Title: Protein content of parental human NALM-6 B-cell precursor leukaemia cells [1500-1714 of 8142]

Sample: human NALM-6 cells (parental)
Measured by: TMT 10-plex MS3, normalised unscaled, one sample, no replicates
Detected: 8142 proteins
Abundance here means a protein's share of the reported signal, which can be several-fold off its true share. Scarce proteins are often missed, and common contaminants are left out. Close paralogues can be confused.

1500. Abl interactor 1 (ABI1) — 0.018%
1501. Ski2 like RNA helicase (SKIV2L) — 0.018%
1502. Zinc finger protein 217 (ZNF217) — 0.018%
1503. ARPC4-TTLL3 readthrough (ARPC4-TTLL3) — 0.018%
1504. Aminoacyl tRNA synthase complex-interacting multifunctional protein 2 (AIMP2) — 0.018%
1505. Dynein axonemal assembly factor 5 (DNAAF5) — 0.018%
1506. Importin-4 (IPO4) — 0.018%
1507. Anaphase-promoting complex subunit 7 (ANAPC7) — 0.018%
1508. Protein LSM14 homolog B (LSM14B) — 0.018%
1509. Pseudouridylate synthase 1 homolog (PUS1) — 0.018%
1510. A-kinase anchor protein 8 (AKAP8) — 0.018%
1511. ATP-dependent RNA helicase SUPV3L1, mitochondrial (SUPV3L1) — 0.018%
1512. Argininosuccinate synthase (ASS1) — 0.018%
1513. Thymocyte nuclear protein 1 (THYN1) — 0.018%
1514. Disintegrin and metalloproteinase domain-containing protein 10 (ADAM10) — 0.018%
1515. 1-phosphatidylinositol 4,5-bisphosphate phosphodiesterase beta-3 (PLCB3) — 0.018%
1516. Endoplasmic reticulum aminopeptidase 2 (ERAP2) — 0.018%
1517. Glutaredoxin-3 (GLRX3) — 0.018%
1518. Dr1-associated corepressor (DRAP1) — 0.018%
1519. Pre-mRNA 3'-end-processing factor FIP1 (FIP1L1) — 0.018%
1520. Unhealthy ribosome biogenesis protein 2 homolog (URB2) — 0.018%
1521. Synaptosomal-associated protein 23 (SNAP23) — 0.018%
1522. Vacuolar protein sorting-associated protein 26A (VPS26A) — 0.018%
1523. MORC family CW-type zinc finger protein 3 (MORC3) — 0.018%
1524. FYVE and coiled-coil domain-containing protein 1 (FYCO1) — 0.018%
1525. BAG family molecular chaperone regulator 5 (BAG5) — 0.018%
1526. E3 ubiquitin-protein ligase NEDD4 (NEDD4) — 0.018%
1527. Proteasome activator complex subunit 4 (PSME4) — 0.018%
1528. Charged multivesicular body protein 4b (CHMP4B) — 0.018%
1529. BRCA2 and CDKN1A-interacting protein (BCCIP) — 0.018%
1530. Rab3 GTPase-activating protein catalytic subunit (RAB3GAP1) — 0.018%
1531. Disks large-associated protein 5 (DLGAP5) — 0.018%
1532. Mitogen-activated protein kinase 14 (MAPK14) — 0.018%
1533. Small ribosomal subunit protein mS22 (MRPS22) — 0.018%
1534. E3 ubiquitin-protein ligase listerin (LTN1) — 0.018%
1535. 14 kDa phosphohistidine phosphatase (PHPT1) — 0.018%
1536. NADH dehydrogenase [ubiquinone] iron-sulfur protein 2, mitochondrial (NDUFS2) — 0.018%
1537. Dual specificity mitogen-activated protein kinase kinase 2 (MAP2K2) — 0.018%
1538. Endothelial differentiation-related factor 1 (EDF1) — 0.018%
1539. Coiled-coil domain-containing protein 86 (CCDC86) — 0.018%
1540. CTD small phosphatase-like protein 2 (CTDSPL2) — 0.018%
1541. Dipeptidyl peptidase 9 (DPP9) — 0.017%
1542. Vacuolar protein sorting-associated protein 4A (VPS4A) — 0.017%
1543. Cytoplasmic 60S subunit biogenesis factor ZNF622 (ZNF622) — 0.017%
1544. Prefoldin subunit 6 (PFDN6) — 0.017%
1545. Inner centromere protein (INCENP) — 0.017%
1546. Reticulon-4 (RTN4) — 0.017%
1547. Proteasome subunit beta type-3 (PSMB3) — 0.017%
1548. Carnitine O-palmitoyltransferase 2, mitochondrial (CPT2) — 0.017%
1549. Peptidyl-prolyl cis-trans isomerase-like 4 (PPIL4) — 0.017%
1550. Disco-interacting protein 2 homolog B (DIP2B) — 0.017%
1551. TMEM189-UBE2V1 readthrough (TMEM189-UBE2V1) — 0.017%
1552. Serine/threonine-protein kinase MARK2 (MARK2) — 0.017%
1553. Thioredoxin-related transmembrane protein 1 (TMX1) — 0.017%
1554. Nuclear pore glycoprotein p62 (NUP62) — 0.017%
1555. Zinc finger MYM-type protein 4 (ZMYM4) — 0.017%
1556. CWF19-like protein 1 (CWF19L1) — 0.017%
1557. Probable helicase with zinc finger domain (HELZ) — 0.017%
1558. Nuclear pore complex protein Nup88 (NUP88) — 0.017%
1559. Zinc finger protein ubi-d4 (DPF2) — 0.017%
1560. Protein FAM98B (FAM98B) — 0.017%
1561. Cleavage stimulation factor subunit 2 tau variant (CSTF2T) — 0.017%
1562. Serine/threonine-protein phosphatase 2A 56 kDa regulatory subunit delta isoform (PPP2R5D) — 0.017%
1563. Activating transcription factor 7-interacting protein 1 (ATF7IP) — 0.017%
1564. cAMP-dependent protein kinase type I-alpha regulatory subunit (PRKAR1A) — 0.017%
1565. methylmalonyl-CoA mutase (MUT) — 0.017%
1566. Probable ATP-dependent RNA helicase DDX47 (DDX47) — 0.017%
1567. Transducin-like enhancer protein 4 (TLE4) — 0.017%
1568. Pre-mRNA-splicing factor SPF27 (BCAS2) — 0.017%
1569. Striatin (STRN) — 0.017%
1570. FAST kinase domain-containing protein 4 (TBRG4) — 0.017%
1571. Ribosomal RNA processing protein 1 homolog A (RRP1) — 0.017%
1572. Signal recognition particle 9 kDa protein (SRP9) — 0.017%
1573. Ras suppressor protein 1 (RSU1) — 0.017%
1574. WD repeat-containing protein 75 (WDR75) — 0.017%
1575. Actin-related protein 2/3 complex subunit 1A (ARPC1A) — 0.017%
1576. Negative elongation factor E (NELFE) — 0.017%
1577. Catechol O-methyltransferase (COMT) — 0.017%
1578. Phosphoserine phosphatase (PSPH) — 0.017%
1579. Methylcrotonoyl-CoA carboxylase beta chain, mitochondrial (MCCC2) — 0.017%
1580. SWI/SNF-related matrix-associated actin-dependent regulator of chromatin subfamily D member 2 (SMARCD2) — 0.017%
1581. Prenylcysteine oxidase 1 (PCYOX1) — 0.017%
1582. Guanine nucleotide-binding protein subunit alpha-13 (GNA13) — 0.017%
1583. Small ribosomal subunit protein uS12 (RPS23) — 0.017%
1584. Heat shock 70 kDa protein 14 (HSPA14) — 0.017%
1585. Isopentenyl-diphosphate Delta-isomerase 1 (IDI1) — 0.017%
1586. Tetratricopeptide repeat protein 1 (TTC1) — 0.017%
1587. Guanylate-binding protein 1 (GBP1) — 0.017%
1588. Nucleobindin-1 (NUCB1) — 0.017%
1589. COP9 signalosome complex subunit 5 (COPS5) — 0.017%
1590. Omega-amidase NIT2 (NIT2) — 0.017%
1591. Protein TFG (TFG) — 0.017%
1592. Developmentally-regulated GTP-binding protein 2 (DRG2) — 0.017%
1593. EH domain-binding protein 1 (EHBP1) — 0.017%
1594. Phostensin (PPP1R18) — 0.017%
1595. Transcription factor A, mitochondrial (TFAM) — 0.017%
1596. Wings apart-like protein homolog (WAPL) — 0.017%
1597. Pleiotropic regulator 1 (PLRG1) — 0.017%
1598. Plasma membrane calcium-transporting ATPase 1 (ATP2B1) — 0.017%
1599. Bromodomain-containing protein 2 (BRD2) — 0.017%
1600. Aspartyl aminopeptidase (DNPEP) — 0.017%
1601. Catenin alpha-1 (CTNNA1) — 0.017%
1602. Zinc finger C3HC-type protein 1 (ZC3HC1) — 0.017%
1603. Ribosomal protein S6 kinase alpha-3 (RPS6KA3) — 0.017%
1604. Dynamin-1 (DNM1) — 0.017%
1605. Protein canopy homolog 3 (CNPY3) — 0.017%
1606. Small ribosomal subunit protein mS27 (MRPS27) — 0.017%
1607. septin 6 (GENCDS_ENST00000343984.5) — 0.017%
1608. Sterol-4-alpha-carboxylate 3-dehydrogenase, decarboxylating (NSDHL) — 0.017%
1609. Heat shock 70 kDa protein 4L (HSPA4L) — 0.017%
1610. Kinesin-like protein KIF2A (KIF2A) — 0.017%
1611. Mitochondrial import inner membrane translocase subunit TIM50 (TIMM50) — 0.017%
1612. Myosin phosphatase Rho-interacting protein (MPRIP) — 0.017%
1613. Acetyl-CoA acetyltransferase, cytosolic (ACAT2) — 0.017%
1614. PEST proteolytic signal-containing nuclear protein (PCNP) — 0.017%
1615. Thioredoxin reductase 1, cytoplasmic (TXNRD1) — 0.017%
1616. Testis-expressed protein 10 (TEX10) — 0.017%
1617. Clathrin light chain B (CLTB) — 0.017%
1618. DCC-interacting protein 13-alpha (APPL1) — 0.017%
1619. Zinc finger CCCH domain-containing protein 13 (ZC3H13) — 0.017%
1620. Rac GTPase-activating protein 1 (RACGAP1) — 0.017%
1621. Sec1 family domain-containing protein 1 (SCFD1) — 0.017%
1622. Germinal-center associated nuclear protein (MCM3AP) — 0.017%
1623. RNA polymerase II-associated factor 1 homolog (PAF1) — 0.017%
1624. Melanoma-associated antigen D2 (MAGED2) — 0.017%
1625. Histone-lysine N-methyltransferase EHMT1 (EHMT1) — 0.017%
1626. Polycomb protein EED (EED) — 0.017%
1627. H1 histone family member X (H1FX) — 0.017%
1628. N-alpha-acetyltransferase 50 (NAA50) — 0.017%
1629. Replication termination factor 2 (RTF2) — 0.017%
1630. mRNA export factor RAE1 (RAE1) — 0.017%
1631. pre-mRNA 3' end processing protein WDR33 (WDR33) — 0.017%
1632. Cytochrome c oxidase subunit 5A, mitochondrial (COX5A) — 0.017%
1633. Malignant T-cell-amplified sequence 1 (MCTS1) — 0.017%
1634. Ubiquitin carboxyl-terminal hydrolase 8 (USP8) — 0.017%
1635. Phosphoinositide 3-kinase regulatory subunit 4 (PIK3R4) — 0.017%
1636. Cytochrome c oxidase subunit 4 isoform 1, mitochondrial (COX4I1) — 0.017%
1637. Ataxin-2 (ATXN2) — 0.017%
1638. NADH dehydrogenase [ubiquinone] iron-sulfur protein 3, mitochondrial (NDUFS3) — 0.017%
1639. Prolyl 4-hydroxylase subunit alpha-1 (P4HA1) — 0.017%
1640. Methionine aminopeptidase 1 (METAP1) — 0.017%
1641. MAX gene-associated protein (MGA) — 0.017%
1642. Cytochrome c oxidase subunit 5B, mitochondrial (COX5B) — 0.017%
1643. BAG family molecular chaperone regulator 2 (BAG2) — 0.017%
1644. ATP-binding cassette sub-family F member 3 (ABCF3) — 0.017%
1645. Hydroxysteroid dehydrogenase-like protein 2 (HSDL2) — 0.017%
1646. Centrosomal protein of 97 kDa (CEP97) — 0.017%
1647. Tuftelin-interacting protein 11 (TFIP11) — 0.017%
1648. Transcriptional repressor p66-beta (GATAD2B) — 0.017%
1649. CDK5 regulatory subunit-associated protein 3 (CDK5RAP3) — 0.017%
1650. Eukaryotic translation elongation factor 1 epsilon-1 (EEF1E1) — 0.017%
1651. Beta/gamma crystallin domain-containing protein 1 (CRYBG1) — 0.017%
1652. Cleavage and polyadenylation specificity factor subunit 5 (NUDT21) — 0.017%
1653. Cleavage and polyadenylation specificity factor subunit 3 (CPSF3) — 0.017%
1654. Bromodomain-containing protein 8 (BRD8) — 0.016%
1655. Branched-chain-amino-acid aminotransferase, cytosolic (BCAT1) — 0.016%
1656. Rab GTPase-binding effector protein 2 (RABEP2) — 0.016%
1657. Oxygen-dependent coproporphyrinogen-III oxidase, mitochondrial (CPOX) — 0.016%
1658. 2',3'-cyclic-nucleotide 3'-phosphodiesterase (CNP) — 0.016%
1659. membrane palmitoylated protein 6 (MPP6) — 0.016%
1660. Tubulin alpha-4A chain (TUBA4A) — 0.016%
1661. Liprin-alpha-1 (PPFIA1) — 0.016%
1662. Ubiquilin-4 (UBQLN4) — 0.016%
1663. Elongation factor Ts, mitochondrial (TSFM) — 0.016%
1664. Inactive tyrosine-protein kinase 7 (PTK7) — 0.016%
1665. Coatomer subunit epsilon (COPE) — 0.016%
1666. Mediator of RNA polymerase II transcription subunit 23 (MED23) — 0.016%
1667. Transcriptional regulator ERG (ERG) — 0.016%
1668. Thyroid receptor-interacting protein 11 (TRIP11) — 0.016%
1669. Inositol monophosphatase 1 (IMPA1) — 0.016%
1670. E3 ubiquitin-protein ligase HECTD1 (HECTD1) — 0.016%
1671. Centrosome-associated protein CEP250 (CEP250) — 0.016%
1672. Sorcin (SRI) — 0.016%
1673. Protein VAC14 homolog (VAC14) — 0.016%
1674. Platelet-derived growth factor receptor alpha (PDGFRA) — 0.016%
1675. BRCA1-associated protein (BRAP) — 0.016%
1676. Intermembrane lipid transfer protein VPS13A (VPS13A) — 0.016%
1677. Serine/threonine-protein phosphatase 4 regulatory subunit 1 (PPP4R1) — 0.016%
1678. A-kinase anchor protein 1, mitochondrial (AKAP1) — 0.016%
1679. 3'(2'),5'-bisphosphate nucleotidase 1 (BPNT1) — 0.016%
1680. U2 small nuclear ribonucleoprotein B'' (SNRPB2) — 0.016%
1681. Phosphomannomutase 2 (PMM2) — 0.016%
1682. Serine/threonine-protein phosphatase 4 regulatory subunit 2 (PPP4R2) — 0.016%
1683. Pre-mRNA cleavage complex 2 protein Pcf11 (PCF11) — 0.016%
1684. Protein argonaute-2 (AGO2) — 0.016%
1685. Small nuclear ribonucleoprotein-associated proteins B and B' (SNRPB) — 0.016%
1686. Beta-arrestin-1 (ARRB1) — 0.016%
1687. Protein phosphatase 1B (PPM1B) — 0.016%
1688. Armadillo repeat-containing protein 8 (ARMC8) — 0.016%
1689. Medium-chain acyl-CoA ligase ACSF2, mitochondrial (ACSF2) — 0.016%
1690. Ras-related protein Rab-21 (RAB21) — 0.016%
1691. 7SK snRNA methylphosphate capping enzyme (MEPCE) — 0.016%
1692. Large ribosomal subunit protein eL36 (RPL36) — 0.016%
1693. Protein regulator of cytokinesis 1 (PRC1) — 0.016%
1694. Ras-related protein Rab-2A (RAB2A) — 0.016%
1695. [F-actin]-monooxygenase MICAL1 (MICAL1) — 0.016%
1696. Xaa-Arg dipeptidase (PM20D2) — 0.016%
1697. 2,4-dienoyl-CoA reductase [(3E)-enoyl-CoA-producing], mitochondrial (DECR1) — 0.016%
1698. Hepatocyte growth factor-regulated tyrosine kinase substrate (HGS) — 0.016%
1699. Nucleolar complex protein 3 homolog (NOC3L) — 0.016%
1700. Regulator of nonsense transcripts 3B (UPF3B) — 0.016%
1701. Translin-associated protein X (TSNAX) — 0.016%
1702. 26S proteasome non-ATPase regulatory subunit 7 (PSMD7) — 0.016%
1703. Dihydroxyacetone phosphate acyltransferase (GNPAT) — 0.016%
1704. ADP-ribosylation factor-like protein 8B (ARL8B) — 0.016%
1705. Importin-8 (IPO8) — 0.016%
1706. Translation initiation factor eIF2B subunit gamma (EIF2B3) — 0.016%
1707. Protein KRI1 homolog (KRI1) — 0.016%
1708. Casein kinase II subunit alpha' (CSNK2A2) — 0.016%
1709. Serine/threonine-protein phosphatase 2A 65 kDa regulatory subunit A beta isoform (PPP2R1B) — 0.016%
1710. Interferon regulatory factor 4 (IRF4) — 0.016%
1711. Density-regulated protein (DENR) — 0.016%
1712. WAS/WASL-interacting protein family member 1 (WIPF1) — 0.016%
1713. Cysteine desulfurase (NFS1) — 0.016%
1714. Cyclin-dependent kinase 6 (CDK6) — 0.016%